## SHMT2, Serine hydroxymethyltransferase in Chlamydomonas reinhardtii

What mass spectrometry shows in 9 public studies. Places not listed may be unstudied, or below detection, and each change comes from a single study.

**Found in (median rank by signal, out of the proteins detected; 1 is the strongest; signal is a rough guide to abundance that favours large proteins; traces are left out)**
* cultured cells	rank 220 of 2000 (7 studies, 64 to 540)

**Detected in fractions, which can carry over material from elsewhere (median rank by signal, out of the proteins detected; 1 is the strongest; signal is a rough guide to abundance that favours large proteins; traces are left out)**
* cultured cells, culture medium	rank 77 of 690 (1 study)
* flagella, membrane and matrix	rank 91 of 560 (1 study)
* cilia	rank 260 of 940 (1 study)